Chlorocebus sabaeus UTP6, UTP6 small subunit processome component

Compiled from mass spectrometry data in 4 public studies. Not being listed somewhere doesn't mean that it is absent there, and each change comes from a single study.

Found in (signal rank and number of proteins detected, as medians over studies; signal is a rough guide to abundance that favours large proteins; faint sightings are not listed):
  Vero E6 cells (Chlorocebus sabaeus with Severe acute respiratory syndrome coronavirus 2) | rank 980 of 4400 (3 studies, 820 to 2400)
  Vero E6 cells | rank 1200 of 5100 (2 studies, 650 to 1700)
  COS-7 cells | rank 2000 of 7900 (1 study)